Title: Glycine max Pentose-5-phosphate 3-epimerase (LOC100786514) [I1JZN0]

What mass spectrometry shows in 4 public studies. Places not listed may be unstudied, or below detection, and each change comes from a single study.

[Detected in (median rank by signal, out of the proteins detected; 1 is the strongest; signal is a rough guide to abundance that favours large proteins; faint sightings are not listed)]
• leaf | #220 of 4000 (2 studies, 170 to 280)
• leaf (Glycine max with Tetranychus urticae) | #150 of 840 (1 study)
• alternative protein food | #1600 of 4300 (1 study)
• root | #2100 of 5500 (1 study)